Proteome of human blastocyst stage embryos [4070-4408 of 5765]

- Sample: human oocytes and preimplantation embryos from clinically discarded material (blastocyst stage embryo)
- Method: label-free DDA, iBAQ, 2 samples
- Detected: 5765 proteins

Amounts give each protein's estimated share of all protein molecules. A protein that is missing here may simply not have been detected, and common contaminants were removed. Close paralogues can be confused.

| rank | gene | name | amount (ppm) | found in |
| --- | --- | --- | --- | --- |
| 4070 | CCNB2 | G2/mitotic-specific cyclin-B2 | 3 | 2/2 |
| 4071 | PLCG1 | 1-phosphatidylinositol 4,5-bisphosphate phosphodiesterase gamma-1 | 3 | 2/2 |
| 4072 | NGLY1 | Peptide-N(4)-(N-acetyl-beta-glucosaminyl)asparagine amidase | 3 | 2/2 |
| 4073 | CEP41 | Centrosomal protein of 41 kDa | 3 | 1/2 |
| 4074 | ARVCF | Splicing regulator ARVCF | 3 | 2/2 |
| 4075 | CLIC6 | Chloride intracellular channel protein 6 | 3 | 1/2 |
| 4076 | CORO2A | Coronin-2A | 3 | 1/2 |
| 4077 | PDCD6 | Programmed cell death protein 6 | 3 | 1/2 |
| 4078 | REEP6 | Receptor expression-enhancing protein 6 | 3 | 1/2 |
| 4079 | EXT1 | Exostosin-1 | 3 | 1/2 |
| 4080 | PTK7 | Inactive tyrosine-protein kinase 7 | 3 | 2/2 |
| 4081 | CRNKL1 | Crooked neck-like protein 1 | 3 | 2/2 |
| 4082 | COX7A2L | Cytochrome c oxidase subunit 7A2-like, mitochondrial | 3 | 1/2 |
| 4083 | ARFGAP3 | ADP-ribosylation factor GTPase-activating protein 3 | 3 | 1/2 |
| 4084 | SETX | Probable helicase senataxin | 3 | 2/2 |
| 4085 | POLM | DNA-directed DNA/RNA polymerase mu | 3 | 1/2 |
| 4086 | HAUS4 | HAUS augmin-like complex subunit 4 | 3 | 2/2 |
| 4087 | AFG2B | ATPase family gene 2 protein homolog B | 3 | 2/2 |
| 4088 | PACSIN1 | Protein kinase C and casein kinase substrate in neurons protein 1 | 3 | 1/2 |
| 4089 | MPZL1 | Myelin protein zero-like protein 1 | 3 | 1/2 |
| 4090 | EML1 | Echinoderm microtubule-associated protein-like 1 | 3 | 2/2 |
| 4091 | ARSA | Arylsulfatase A | 2.9 | 2/2 |
| 4092 | CC2D1A | Coiled-coil and C2 domain-containing protein 1A | 2.9 | 2/2 |
| 4093 | MED15 | Mediator of RNA polymerase II transcription subunit 15 | 2.9 | 2/2 |
| 4094 | MIA3 | Transport and Golgi organization protein 1 homolog | 2.9 | 2/2 |
| 4095 | DCTN5 | Dynactin subunit 5 | 2.9 | 1/2 |
| 4096 | GPAT4 | Glycerol-3-phosphate acyltransferase 4 | 2.9 | 2/2 |
| 4097 | C7orf25 | UPF0415 protein C7orf25 | 2.9 | 1/2 |
| 4098 | METTL13 | eEF1A lysine and N-terminal methyltransferase | 2.9 | 2/2 |
| 4099 | KIAA1958 | Uncharacterized protein KIAA1958 | 2.9 | 2/2 |
| 4100 | ARHGAP31 | Rho GTPase-activating protein 31 | 2.9 | 1/2 |
| 4101 | OTUD5 | OTU domain-containing protein 5 | 2.9 | 1/2 |
| 4102 | PSRC1 | Proline/serine-rich coiled-coil protein 1 | 2.9 | 2/2 |
| 4103 | VMA12 | Vacuolar ATPase assembly protein VMA12 | 2.9 | 2/2 |
| 4104 | PRRG3 | Transmembrane gamma-carboxyglutamic acid protein 3 | 2.9 | 1/2 |
| 4105 | GCC2 | GRIP and coiled-coil domain-containing protein 2 | 2.9 | 2/2 |
| 4106 | ADAMTS19 | A disintegrin and metalloproteinase with thrombospondin motifs 19 | 2.9 | 2/2 |
| 4107 | TAP2 | Antigen peptide transporter 2 | 2.9 | 1/2 |
| 4108 | CTBP1 | C-terminal-binding protein 1 | 2.9 | 2/2 |
| 4109 | WDR44 | WD repeat-containing protein 44 | 2.9 | 2/2 |
| 4110 | SETDB1 | Histone-lysine N-methyltransferase SETDB1 | 2.9 | 2/2 |
| 4111 | PCDH18 | Protocadherin-18 | 2.9 | 2/2 |
| 4112 | MARVELD3 | MARVEL domain-containing protein 3 | 2.9 | 2/2 |
| 4113 | HDAC10 | Polyamine deacetylase HDAC10 | 2.9 | 1/2 |
| 4114 | ZMYM2 | Zinc finger MYM-type protein 2 | 2.9 | 1/2 |
| 4115 | ISCA2 | Iron-sulfur cluster assembly 2 homolog, mitochondrial | 2.9 | 1/2 |
| 4116 | PPP1R13L | RelA-associated inhibitor | 2.9 | 2/2 |
| 4117 | AKAP11 | A-kinase anchor protein 11 | 2.9 | 2/2 |
| 4118 | DCAF12L1 | DDB1- and CUL4-associated factor 12-like protein 1 | 2.9 | 1/2 |
| 4119 | ENTPD4 | Ectonucleoside triphosphate diphosphohydrolase 4 | 2.9 | 2/2 |
| 4120 | MON2 | Protein MON2 homolog | 2.9 | 2/2 |
| 4121 | ATP13A1 | Endoplasmic reticulum transmembrane helix translocase | 2.9 | 2/2 |
| 4122 | RAP2B | Ras-related protein Rap-2b | 2.9 | 1/2 |
| 4123 | TIA1 | Cytotoxic granule associated RNA binding protein TIA1 | 2.9 | 1/2 |
| 4124 | TMEM106B | Transmembrane protein 106B | 2.9 | 1/2 |
| 4125 | MMADHC | Cobalamin trafficking protein CblD | 2.9 | 1/2 |
| 4126 | BRF1 | Transcription factor IIIB 90 kDa subunit | 2.9 | 2/2 |
| 4127 | PRRC2A | Protein PRRC2A | 2.9 | 2/2 |
| 4128 | TAF2 | Transcription initiation factor TFIID subunit 2 | 2.9 | 2/2 |
| 4129 | GINS4 | DNA replication complex GINS protein SLD5 | 2.9 | 2/2 |
| 4130 | NMD3 | 60S ribosomal export protein NMD3 | 2.9 | 2/2 |
| 4131 | SELENOH | Selenoprotein H | 2.9 | 1/2 |
| 4132 | SMG8 | Nonsense-mediated mRNA decay factor SMG8 | 2.8 | 2/2 |
| 4133 | PTPN11 | Tyrosine-protein phosphatase non-receptor type 11 | 2.8 | 2/2 |
| 4134 | RECQL4 | ATP-dependent DNA helicase Q4 | 2.8 | 2/2 |
| 4135 | PDPK1/PDPK2P | 3-phosphoinositide-dependent protein kinase 1 | 2.8 | 2/2 |
| 4136 | MEST | Mesoderm-specific transcript homolog protein | 2.8 | 1/2 |
| 4137 | WASHC2C | WASH complex subunit 2C | 2.8 | 2/2 |
| 4138 | ARFGEF3 | Brefeldin A-inhibited guanine nucleotide-exchange protein 3 | 2.8 | 2/2 |
| 4139 | STK38 | Serine/threonine-protein kinase 38 | 2.8 | 1/2 |
| 4140 | CRTAP | Cartilage-associated protein | 2.8 | 2/2 |
| 4141 | TM7SF2 | Delta(14)-sterol reductase TM7SF2 | 2.8 | 1/2 |
| 4142 | LRWD1 | Leucine-rich repeat and WD repeat-containing protein 1 | 2.8 | 2/2 |
| 4143 | KHDRBS2 | KH domain-containing, RNA-binding, signal transduction-associated protein 2 | 2.8 | 1/2 |
| 4144 | PLEKHO2 | Pleckstrin homology domain-containing family O member 2 | 2.8 | 1/2 |
| 4145 | ROR1 | Inactive tyrosine-protein kinase transmembrane receptor ROR1 | 2.8 | 1/2 |
| 4146 | IFT22 | Intraflagellar transport protein 22 homolog | 2.8 | 1/2 |
| 4147 | TBC1D17 | TBC1 domain family member 17 | 2.8 | 1/2 |
| 4148 | RPTOR | Regulatory-associated protein of mTOR | 2.8 | 2/2 |
| 4149 | TCERG1 | Transcription elongation regulator 1 | 2.8 | 2/2 |
| 4150 | DDX4 | Probable ATP-dependent RNA helicase DDX4 | 2.8 | 2/2 |
| 4151 | STXBP5 | Syntaxin-binding protein 5 | 2.8 | 2/2 |
| 4152 | ARID4A | AT-rich interactive domain-containing protein 4A | 2.8 | 2/2 |
| 4153 | TPPP | Tubulin polymerization-promoting protein | 2.8 | 1/2 |
| 4154 | ITPR3 | Inositol 1,4,5-trisphosphate-gated calcium channel ITPR3 | 2.8 | 2/2 |
| 4155 | MTIF2 | Translation initiation factor IF-2, mitochondrial | 2.8 | 2/2 |
| 4156 | FIGN | Fidgetin | 2.8 | 1/2 |
| 4157 | SENP2 | Sentrin-specific protease 2 | 2.8 | 1/2 |
| 4158 | TFIP11 | Tuftelin-interacting protein 11 | 2.8 | 2/2 |
| 4159 | MED16 | Mediator of RNA polymerase II transcription subunit 16 | 2.8 | 2/2 |
| 4160 | GGA3 | ADP-ribosylation factor-binding protein GGA3 | 2.8 | 2/2 |
| 4161 | ANKLE2 | Ankyrin repeat and LEM domain-containing protein 2 | 2.8 | 2/2 |
| 4162 | SIDT2 | SID1 transmembrane family member 2 | 2.8 | 2/2 |
| 4163 | PLPBP | Pyridoxal phosphate homeostasis protein | 2.8 | 1/2 |
| 4164 | PDE4DIP | Myomegalin | 2.8 | 1/2 |
| 4165 | PGGT1B | Geranylgeranyl transferase type-1 subunit beta | 2.8 | 1/2 |
| 4166 | EPC2 | Enhancer of polycomb homolog 2 | 2.8 | 2/2 |
| 4167 | FSD1 | Fibronectin type III and SPRY domain-containing protein 1 | 2.8 | 2/2 |
| 4168 | ZNF775 | Zinc finger protein 775 | 2.8 | 2/2 |
| 4169 | ECSIT | Evolutionarily conserved signaling intermediate in Toll pathway, mitochondrial | 2.8 | 2/2 |
| 4170 | CDC16 | Cell division cycle protein 16 homolog | 2.7 | 1/2 |
| 4171 | BBS1 | BBSome complex member BBS1 | 2.7 | 1/2 |
| 4172 | TLK2 | Serine/threonine-protein kinase tousled-like 2 | 2.7 | 2/2 |
| 4173 | ADAR | Double-stranded RNA-specific adenosine deaminase | 2.7 | 2/2 |
| 4174 | NBEAL2 | Neurobeachin-like protein 2 | 2.7 | 2/2 |
| 4175 | AMD1 | S-adenosylmethionine decarboxylase proenzyme | 2.7 | 2/2 |
| 4176 | SYNJ1 | Synaptojanin-1 | 2.7 | 2/2 |
| 4177 | RAC2 | Ras-related C3 botulinum toxin substrate 2 | 2.7 | 1/2 |
| 4178 | FOXRED2 | FAD-dependent oxidoreductase domain-containing protein 2 | 2.7 | 2/2 |
| 4179 | WASHC5 | WASH complex subunit 5 | 2.7 | 2/2 |
| 4180 | RARG | Retinoic acid receptor gamma | 2.7 | 2/2 |
| 4181 | ATF6B | Cyclic AMP-dependent transcription factor ATF-6 beta | 2.7 | 2/2 |
| 4182 | NPC1 | NPC intracellular cholesterol transporter 1 | 2.7 | 2/2 |
| 4183 | ARMH3 | Armadillo-like helical domain-containing protein 3 | 2.7 | 2/2 |
| 4184 | RALY | RNA-binding protein Raly | 2.7 | 1/2 |
| 4185 | PALS1 | Protein PALS1 | 2.7 | 2/2 |
| 4186 | PIP4K2A | Phosphatidylinositol 5-phosphate 4-kinase type-2 alpha | 2.7 | 1/2 |
| 4187 | TRAPPC2L | Trafficking protein particle complex subunit 2-like protein | 2.7 | 1/2 |
| 4188 | IQGAP3 | Ras GTPase-activating-like protein IQGAP3 | 2.7 | 2/2 |
| 4189 | GGCT | Gamma-glutamylcyclotransferase | 2.7 | 1/2 |
| 4190 | NEK9 | Serine/threonine-protein kinase Nek9 | 2.7 | 2/2 |
| 4191 | TTC19 | Tetratricopeptide repeat protein 19, mitochondrial | 2.7 | 1/2 |
| 4192 | EXOC6B | Exocyst complex component 6B | 2.7 | 2/2 |
| 4193 | IKBKE | Inhibitor of nuclear factor kappa-B kinase subunit epsilon | 2.7 | 2/2 |
| 4194 | NT5C | 5'(3')-deoxyribonucleotidase, cytosolic type | 2.7 | 1/2 |
| 4195 | POP1 | Ribonucleases P/MRP protein subunit POP1 | 2.7 | 2/2 |
| 4196 | DNPEP | Aspartyl aminopeptidase | 2.7 | 1/2 |
| 4197 | PRMT3 | Protein arginine N-methyltransferase 3 | 2.7 | 1/2 |
| 4198 | SMC1B | Structural maintenance of chromosomes protein 1B | 2.7 | 2/2 |
| 4199 | NUP42 | Nucleoporin NUP42 | 2.7 | 2/2 |
| 4200 | UBR2 | E3 ubiquitin-protein ligase UBR2 | 2.7 | 2/2 |
| 4201 | ACBD7 | Acyl-CoA-binding domain-containing protein 7 | 2.7 | 1/2 |
| 4202 | DIS3L | DIS3-like exonuclease 1 | 2.7 | 2/2 |
| 4203 | ITSN1 | Intersectin-1 | 2.7 | 2/2 |
| 4204 | ABCC4 | ATP-binding cassette sub-family C member 4 | 2.7 | 2/2 |
| 4205 | SEC11A | Signal peptidase complex catalytic subunit SEC11A | 2.7 | 1/2 |
| 4206 | WDR73 | Integrator complex assembly factor WDR73 | 2.7 | 2/2 |
| 4207 | PIBF1 | Progesterone-induced-blocking factor 1 | 2.7 | 2/2 |
| 4208 | PUS7 | Pseudouridylate synthase 7 homolog | 2.7 | 2/2 |
| 4209 | YJU2 | Splicing factor YJU2 | 2.7 | 1/2 |
| 4210 | GPATCH4 | G patch domain-containing protein 4 | 2.7 | 2/2 |
| 4211 | NAGA | Alpha-N-acetylgalactosaminidase | 2.7 | 1/2 |
| 4212 | EMD | Emerin | 2.7 | 1/2 |
| 4213 | SLC35B1 | Solute carrier family 35 member B1 | 2.7 | 1/2 |
| 4214 | HIRIP3 | HIRA-interacting protein 3 | 2.7 | 1/2 |
| 4215 | SLMAP | Sarcolemmal membrane-associated protein | 2.7 | 2/2 |
| 4216 | CLK4 | Dual specificity protein kinase CLK4 | 2.7 | 1/2 |
| 4217 | GPR50 | Melatonin-related receptor | 2.6 | 2/2 |
| 4218 | CHAF1B | Chromatin assembly factor 1 subunit B | 2.6 | 2/2 |
| 4219 | TOR1AIP2 | Torsin-1A-interacting protein 2 | 2.6 | 1/2 |
| 4220 | AMOTL2 | Angiomotin-like protein 2 | 2.6 | 1/2 |
| 4221 | CAPN1 | Calpain-1 catalytic subunit | 2.6 | 2/2 |
| 4222 | RPAP2 | Putative RNA polymerase II subunit B1 CTD phosphatase RPAP2 | 2.6 | 1/2 |
| 4223 | TNKS1BP1 | 182 kDa tankyrase-1-binding protein | 2.6 | 2/2 |
| 4224 | CRYBG1 | Beta/gamma crystallin domain-containing protein 1 | 2.6 | 2/2 |
| 4225 | ARID3A | AT-rich interactive domain-containing protein 3A | 2.6 | 1/2 |
| 4226 | LIN9 | Protein lin-9 homolog | 2.6 | 1/2 |
| 4227 | CHPF | Chondroitin sulfate synthase 2 | 2.6 | 2/2 |
| 4228 | ZNF133 | Zinc finger protein 133 | 2.6 | 1/2 |
| 4229 | SPAG1 | Sperm-associated antigen 1 | 2.6 | 2/2 |
| 4230 | FXR2 | RNA-binding protein FXR2 | 2.6 | 1/2 |
| 4231 | DDX12P | Putative ATP-dependent DNA helicase DDX12 | 2.6 | 2/2 |
| 4232 | POLD2 | DNA polymerase delta subunit 2 | 2.6 | 2/2 |
| 4233 | CBS | Cystathionine beta-synthase | 2.6 | 2/2 |
| 4234 | FNBP1L | Formin-binding protein 1-like | 2.6 | 1/2 |
| 4235 | PDS5A | Sister chromatid cohesion protein PDS5 homolog A | 2.6 | 2/2 |
| 4236 | TWNK | Twinkle mtDNA helicase | 2.6 | 2/2 |
| 4237 | BIRC2 | Baculoviral IAP repeat-containing protein 2 | 2.6 | 2/2 |
| 4238 | CALCOCO2 | Calcium-binding and coiled-coil domain-containing protein 2 | 2.6 | 1/2 |
| 4239 | NDUFA10 | NADH dehydrogenase [ubiquinone] 1 alpha subcomplex subunit 10, mitochondrial | 2.6 | 1/2 |
| 4240 | BICD1 | Protein bicaudal D homolog 1 | 2.6 | 2/2 |
| 4241 | SHPRH | E3 ubiquitin-protein ligase SHPRH | 2.6 | 2/2 |
| 4242 | CNOT8 | CCR4-NOT transcription complex subunit 8 | 2.6 | 1/2 |
| 4243 | MAP1B | Microtubule-associated protein 1B | 2.6 | 2/2 |
| 4244 | APLP2 | Amyloid beta precursor like protein 2 | 2.6 | 2/2 |
| 4245 | NMT2 | Glycylpeptide N-tetradecanoyltransferase 2 | 2.6 | 1/2 |
| 4246 | MTMR9 | Myotubularin-related protein 9 | 2.6 | 2/2 |
| 4247 | ERCC5 | DNA excision repair protein ERCC-5 | 2.6 | 2/2 |
| 4248 | CDC42BPA | Serine/threonine-protein kinase MRCK alpha | 2.6 | 2/2 |
| 4249 | TTC4 | Tetratricopeptide repeat protein 4 | 2.6 | 1/2 |
| 4250 | MIER2 | Mesoderm induction early response protein 2 | 2.6 | 2/2 |
| 4251 | GON7 | EKC/KEOPS complex subunit GON7 | 2.6 | 1/2 |
| 4252 | ABAT | 4-aminobutyrate aminotransferase, mitochondrial | 2.6 | 1/2 |
| 4253 | UBE4B | Ubiquitin conjugation factor E4 B | 2.6 | 2/2 |
| 4254 | IFT52 | Intraflagellar transport protein 52 homolog | 2.6 | 1/2 |
| 4255 | LRIG1 | Leucine-rich repeats and immunoglobulin-like domains protein 1 | 2.6 | 1/2 |
| 4256 | SMG1 | Serine/threonine-protein kinase SMG1 | 2.6 | 2/2 |
| 4257 | BAZ2A | Bromodomain adjacent to zinc finger domain protein 2A | 2.6 | 2/2 |
| 4258 | DDX20 | Probable ATP-dependent RNA helicase DDX20 | 2.5 | 2/2 |
| 4259 | DAPK1 | Death-associated protein kinase 1 | 2.5 | 2/2 |
| 4260 | CR2 | Complement receptor type 2 | 2.5 | 2/2 |
| 4261 | ANKRD18A | Ankyrin repeat domain-containing protein 18A | 2.5 | 1/2 |
| 4262 | RNPC3 | RNA-binding region-containing protein 3 | 2.5 | 1/2 |
| 4263 | TP53BP1 | TP53-binding protein 1 | 2.5 | 1/2 |
| 4264 | PRIM2 | DNA primase large subunit | 2.5 | 2/2 |
| 4265 | HAUS6 | HAUS augmin-like complex subunit 6 | 2.5 | 2/2 |
| 4266 | IFT122 | Intraflagellar transport protein 122 homolog | 2.5 | 2/2 |
| 4267 | EYA3 | Protein phosphatase EYA3 | 2.5 | 1/2 |
| 4268 | DOCK9 | Dedicator of cytokinesis protein 9 | 2.5 | 2/2 |
| 4269 | SEC23IP | SEC23-interacting protein | 2.5 | 2/2 |
| 4270 | CENATAC | Centrosomal AT-AC splicing factor | 2.5 | 1/2 |
| 4271 | NUDCD3 | NudC domain-containing protein 3 | 2.5 | 1/2 |
| 4272 | C5orf22 | UPF0489 protein C5orf22 | 2.5 | 1/2 |
| 4273 | NKTR | NK-tumor recognition protein | 2.5 | 2/2 |
| 4274 | VPS26C | Vacuolar protein sorting-associated protein 26C | 2.5 | 2/2 |
| 4275 | GGNBP2 | Gametogenetin-binding protein 2 | 2.5 | 1/2 |
| 4276 | KANK1 | KN motif and ankyrin repeat domain-containing protein 1 | 2.5 | 1/2 |
| 4277 | RHOT1 | Mitochondrial Rho GTPase 1 | 2.5 | 1/2 |
| 4278 | FOXJ2 | Forkhead box protein J2 | 2.5 | 1/2 |
| 4279 | KIF16B | Kinesin-like protein KIF16B | 2.5 | 2/2 |
| 4280 | DTYMK | Thymidylate kinase | 2.5 | 1/2 |
| 4281 | RECQL | ATP-dependent DNA helicase Q1 | 2.5 | 2/2 |
| 4282 | COBL | Protein cordon-bleu | 2.5 | 1/2 |
| 4283 | POLA2 | DNA polymerase alpha subunit B | 2.5 | 2/2 |
| 4284 | PIP5K1A | Phosphatidylinositol 4-phosphate 5-kinase type-1 alpha | 2.5 | 2/2 |
| 4285 | GPN1 | GPN-loop GTPase 1 | 2.5 | 1/2 |
| 4286 | MOV10 | Helicase MOV-10 | 2.5 | 2/2 |
| 4287 | SLC25A15 | Mitochondrial ornithine transporter 1 | 2.5 | 1/2 |
| 4288 | CNOT10 | CCR4-NOT transcription complex subunit 10 | 2.5 | 2/2 |
| 4289 | BRF2 | Transcription factor IIIB 50 kDa subunit | 2.5 | 1/2 |
| 4290 | AMOT | Angiomotin | 2.5 | 2/2 |
| 4291 | BCLAF3 | BCLAF1 and THRAP3 family member 3 | 2.5 | 1/2 |
| 4292 | RNF20 | E3 ubiquitin-protein ligase BRE1A | 2.5 | 2/2 |
| 4293 | PHC1 | Polyhomeotic-like protein 1 | 2.5 | 2/2 |
| 4294 | CTDSPL2 | CTD small phosphatase-like protein 2 | 2.5 | 1/2 |
| 4295 | KIAA1217 | Sickle tail protein homolog | 2.5 | 2/2 |
| 4296 | DDX31 | ATP-dependent DNA helicase DDX31 | 2.5 | 2/2 |
| 4297 | USP19 | Ubiquitin carboxyl-terminal hydrolase 19 | 2.5 | 2/2 |
| 4298 | TAX1BP1 | Tax1-binding protein 1 | 2.5 | 2/2 |
| 4299 | GPBP1L1 | Vasculin-like protein 1 | 2.5 | 2/2 |
| 4300 | PHLDB1 | Pleckstrin homology-like domain family B member 1 | 2.5 | 2/2 |
| 4301 | RAD17 | Cell cycle checkpoint protein RAD17 | 2.5 | 2/2 |
| 4302 | BCR | Breakpoint cluster region protein | 2.5 | 2/2 |
| 4303 | CDK9 | Cyclin-dependent kinase 9 | 2.4 | 2/2 |
| 4304 | ATP1A3 | Sodium/potassium-transporting ATPase subunit alpha-3 | 2.4 | 1/2 |
| 4305 | PI4K2A | Phosphatidylinositol 4-kinase type 2-alpha | 2.4 | 1/2 |
| 4306 | TP53BP2 | Apoptosis-stimulating of p53 protein 2 | 2.4 | 2/2 |
| 4307 | TARS3 | Threonine--tRNA ligase 2, cytoplasmic | 2.4 | 2/2 |
| 4308 | CTH | Cystathionine gamma-lyase | 2.4 | 1/2 |
| 4309 | METTL3 | N(6)-adenosine-methyltransferase catalytic subunit METTL3 | 2.4 | 2/2 |
| 4310 | POMT2 | Protein O-mannosyl-transferase 2 | 2.4 | 1/2 |
| 4311 | TMEM41B | Transmembrane protein 41B | 2.4 | 2/2 |
| 4312 | DUSP9 | Dual specificity protein phosphatase 9 | 2.4 | 1/2 |
| 4313 | THADA | tRNA (32-2'-O)-methyltransferase regulator THADA | 2.4 | 2/2 |
| 4314 | ANLN | Anillin | 2.4 | 2/2 |
| 4315 | IKBKB | Inhibitor of nuclear factor kappa-B kinase subunit beta | 2.4 | 1/2 |
| 4316 | AAAS | Aladin | 2.4 | 2/2 |
| 4317 | EHMT1 | Histone-lysine N-methyltransferase EHMT1 | 2.4 | 2/2 |
| 4318 | GMPPA | Mannose-1-phosphate guanylyltransferase regulatory subunit alpha | 2.4 | 2/2 |
| 4319 | RNF123 | E3 ubiquitin-protein ligase RNF123 | 2.4 | 2/2 |
| 4320 | ZCCHC4 | rRNA N(6)-adenosine-methyltransferase ZCCHC4 | 2.4 | 1/2 |
| 4321 | KCTD5 | BTB/POZ domain-containing protein KCTD5 | 2.4 | 1/2 |
| 4322 | POLB | DNA polymerase beta | 2.4 | 1/2 |
| 4323 | HECA | Headcase protein homolog | 2.4 | 1/2 |
| 4324 | MFN2 | Mitofusin-2 | 2.4 | 2/2 |
| 4325 | SLC1A3 | Excitatory amino acid transporter 1 | 2.4 | 1/2 |
| 4326 | WASHC4 | WASH complex subunit 4 | 2.4 | 1/2 |
| 4327 | EIF2B2 | Translation initiation factor eIF2B subunit beta | 2.4 | 2/2 |
| 4328 | THOC6 | THO complex subunit 6 | 2.4 | 1/2 |
| 4329 | ZNF195 | Zinc finger protein 195 | 2.4 | 2/2 |
| 4330 | SRGAP2 | SLIT-ROBO Rho GTPase-activating protein 2 | 2.4 | 2/2 |
| 4331 | TRIO | Triple functional domain protein | 2.4 | 2/2 |
| 4332 | RASAL1 | RasGAP-activating-like protein 1 | 2.4 | 1/2 |
| 4333 | CTU2 | Cytoplasmic tRNA 2-thiolation protein 2 | 2.4 | 2/2 |
| 4334 | KIAA1671 | Uncharacterized protein KIAA1671 | 2.4 | 2/2 |
| 4335 | PKN3 | Serine/threonine-protein kinase N3 | 2.4 | 1/2 |
| 4336 | EAF1 | ELL-associated factor 1 | 2.4 | 1/2 |
| 4337 | HEXB | Beta-hexosaminidase subunit beta | 2.4 | 1/2 |
| 4338 | ANKFY1 | Rabankyrin-5 | 2.4 | 2/2 |
| 4339 | CEP97 | Centrosomal protein of 97 kDa | 2.4 | 2/2 |
| 4340 | ING3 | Inhibitor of growth protein 3 | 2.4 | 1/2 |
| 4341 | STK32C | Serine/threonine-protein kinase 32C | 2.4 | 1/2 |
| 4342 | MFSD10 | Major facilitator superfamily domain-containing protein 10 | 2.4 | 1/2 |
| 4343 | MAN1A1 | Mannosyl-oligosaccharide 1,2-alpha-mannosidase IA | 2.4 | 1/2 |
| 4344 | EAPP | E2F-associated phosphoprotein | 2.4 | 1/2 |
| 4345 | KDM5B | Lysine-specific demethylase 5B | 2.4 | 2/2 |
| 4346 | NCOA2 | Nuclear receptor coactivator 2 | 2.4 | 1/2 |
| 4347 | GPRIN1 | G protein-regulated inducer of neurite outgrowth 1 | 2.4 | 2/2 |
| 4348 | TTC31 | Tetratricopeptide repeat protein 31 | 2.4 | 2/2 |
| 4349 | KPNA1 | Importin subunit alpha-5 | 2.4 | 1/2 |
| 4350 | TP53 | Cellular tumor antigen p53 | 2.4 | 2/2 |
| 4351 | PEX2 | Peroxisome biogenesis factor 2 | 2.4 | 1/2 |
| 4352 | PAIP1 | Polyadenylate-binding protein-interacting protein 1 | 2.4 | 2/2 |
| 4353 | NAV1 | Neuron navigator 1 | 2.4 | 2/2 |
| 4354 | DLG1 | Disks large homolog 1 | 2.4 | 2/2 |
| 4355 | FNBP1 | Formin-binding protein 1 | 2.4 | 2/2 |
| 4356 | NCAM1 | Neural cell adhesion molecule 1 | 2.4 | 1/2 |
| 4357 | PHIP | PH-interacting protein | 2.4 | 2/2 |
| 4358 | RRP15 | RRP15-like protein | 2.4 | 1/2 |
| 4359 | SNX30 | Sorting nexin-30 | 2.4 | 1/2 |
| 4360 | NDUFA8 | NADH dehydrogenase [ubiquinone] 1 alpha subcomplex subunit 8 | 2.4 | 1/2 |
| 4361 | FHDC1 | FH2 domain-containing protein 1 | 2.4 | 2/2 |
| 4362 | GTF2I | General transcription factor II-I | 2.4 | 2/2 |
| 4363 | SPATS2 | Spermatogenesis-associated serine-rich protein 2 | 2.4 | 1/2 |
| 4364 | ZNF583 | Zinc finger protein 583 | 2.4 | 1/2 |
| 4365 | TAF1D | TATA box-binding protein-associated factor RNA polymerase I subunit D | 2.4 | 1/2 |
| 4366 | CHD2 | Chromodomain-helicase-DNA-binding protein 2 | 2.4 | 1/2 |
| 4367 | PRKACA | cAMP-dependent protein kinase catalytic subunit alpha | 2.4 | 1/2 |
| 4368 | BAG3 | BAG family molecular chaperone regulator 3 | 2.3 | 2/2 |
| 4369 | ZNF264 | Zinc finger protein 264 | 2.3 | 1/2 |
| 4370 | FOXI2/FOXI1/FOXI3 | Forkhead box protein I2 | 2.3 | 1/2 |
| 4371 | NHERF2 | Na(+)/H(+) exchange regulatory cofactor NHE-RF2 | 2.3 | 1/2 |
| 4372 | GNA12 | Guanine nucleotide-binding protein subunit alpha-12 | 2.3 | 2/2 |
| 4373 | ZMYM4 | Zinc finger MYM-type protein 4 | 2.3 | 1/2 |
| 4374 | EPHA2 | Ephrin type-A receptor 2 | 2.3 | 1/2 |
| 4375 | HSPA13 | Heat shock 70 kDa protein 13 | 2.3 | 1/2 |
| 4376 | PCGF2 | Polycomb group RING finger protein 2 | 2.3 | 1/2 |
| 4377 | TMEM39A | Transmembrane protein 39A | 2.3 | 1/2 |
| 4378 | KLHL3 | Kelch-like protein 3 | 2.3 | 1/2 |
| 4379 | TSEN54 | tRNA-splicing endonuclease subunit Sen54 | 2.3 | 1/2 |
| 4380 | TTLL5 | Tubulin polyglutamylase TTLL5 | 2.3 | 2/2 |
| 4381 | RAB24 | Ras-related protein Rab-24 | 2.3 | 1/2 |
| 4382 | SEMA4B | Semaphorin-4B | 2.3 | 2/2 |
| 4383 | ZNF787 | Zinc finger protein 787 | 2.3 | 1/2 |
| 4384 | PLEKHJ1 | Pleckstrin homology domain-containing family J member 1 | 2.3 | 1/2 |
| 4385 | RGPD3 | RanBP2-like and GRIP domain-containing protein 3 | 2.3 | 2/2 |
| 4386 | SIPA1L1 | Signal-induced proliferation-associated 1-like protein 1 | 2.3 | 2/2 |
| 4387 | TPMT | Thiopurine S-methyltransferase | 2.3 | 1/2 |
| 4388 | XPR1 | Solute carrier family 53 member 1 | 2.3 | 2/2 |
| 4389 | SIRT3 | NAD-dependent protein deacetylase sirtuin-3, mitochondrial | 2.3 | 2/2 |
| 4390 | COG3 | Conserved oligomeric Golgi complex subunit 3 | 2.3 | 2/2 |
| 4391 | MORF4L2 | Mortality factor 4-like protein 2 | 2.3 | 1/2 |
| 4392 | ASCC3 | Activating signal cointegrator 1 complex subunit 3 | 2.3 | 2/2 |
| 4393 | DHX57 | Putative ATP-dependent RNA helicase DHX57 | 2.3 | 1/2 |
| 4394 | MCRIP2 | MAPK regulated corepressor interacting protein 2 | 2.3 | 1/2 |
| 4395 | SQSTM1 | Sequestosome-1 | 2.3 | 1/2 |
| 4396 | GOPC | Golgi-associated PDZ and coiled-coil motif-containing protein | 2.3 | 1/2 |
| 4397 | OSBPL8 | Oxysterol-binding protein-related protein 8 | 2.3 | 2/2 |
| 4398 | BBS2 | BBSome complex member BBS2 | 2.3 | 2/2 |
| 4399 | DIAPH3 | Protein diaphanous homolog 3 | 2.3 | 2/2 |
| 4400 | CYFIP2 | Cytoplasmic FMR1-interacting protein 2 | 2.3 | 2/2 |
| 4401 | FLNC | Filamin-C | 2.3 | 2/2 |
| 4402 | VPS13B | Intermembrane lipid transfer protein VPS13B | 2.3 | 2/2 |
| 4403 | ISCA1 | Iron-sulfur cluster assembly 1 homolog, mitochondrial | 2.3 | 1/2 |
| 4404 | SPDL1 | Protein Spindly | 2.3 | 1/2 |
| 4405 | GAN | Gigaxonin | 2.3 | 2/2 |
| 4406 | VRTN | Vertnin | 2.3 | 2/2 |
| 4407 | DMKN | Dermokine | 2.3 | 1/2 |
| 4408 | KIF1C | Kinesin-like protein KIF1C | 2.3 | 2/2 |